Hydroxyacylglutathione hydrolase (HAGH), Chlorocebus sabaeus

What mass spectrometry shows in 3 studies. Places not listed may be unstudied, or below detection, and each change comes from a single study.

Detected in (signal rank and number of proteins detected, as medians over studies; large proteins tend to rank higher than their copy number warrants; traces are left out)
  Vero E6 cells (Chlorocebus sabaeus with Severe acute respiratory syndrome coronavirus 2)  #2600 of 5300 (2 studies, 1600 to 3600)
  COS-7 cells  #3400 of 7900 (1 study)
  Vero E6 cells  #3800 of 6100 (1 study)